Rattus norvegicus Ap1m2, AP-1 complex subunit mu-2 [D3ZRP6]

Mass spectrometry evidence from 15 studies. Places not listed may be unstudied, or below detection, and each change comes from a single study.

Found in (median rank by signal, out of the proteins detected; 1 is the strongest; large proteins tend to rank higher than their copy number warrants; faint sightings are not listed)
- cultured neuronal cells — rank 100 of 6300 (1 study)
- prostate — rank 330 of 3900 (1 study)
- INS-1 832/13 cells — rank 700 of 3200 (1 study)
- submandibular gland — rank 970 of 4700 (1 study)
- INS-1E cells — rank 2800 of 10000 (1 study)
- neurointermediate lobe of pituitary — rank 2600 of 7400 (2 studies, 2100 to 3100)
- lung — rank 2800 of 7600 (2 studies, 2800 to 2900)
- bone marrow mesenchymal stromal cells — rank 2900 of 7300 (1 study)
- INS-1 cells — rank 2600 of 5000 (1 study)
- kidney — rank 3400 of 7300 (3 studies, 3200 to 3400)
- heart primordium — rank 3700 of 7200 (1 study)
- kidney tubules — rank 3700 of 5900 (1 study)

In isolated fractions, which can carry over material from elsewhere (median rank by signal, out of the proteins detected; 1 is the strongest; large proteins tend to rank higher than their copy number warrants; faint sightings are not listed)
- INS-1E cells, nucleus — rank 2100 of 9300 (1 study)
- INS-1E cells, cytoplasm — rank 2000 of 6800 (1 study)
- INS-1E cells, membranes — rank 2600 of 9300 (1 study)

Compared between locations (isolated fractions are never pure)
- nucleus vs total lysate — Rattus norvegicus INS-1E cells — 1.5x higher (n=3)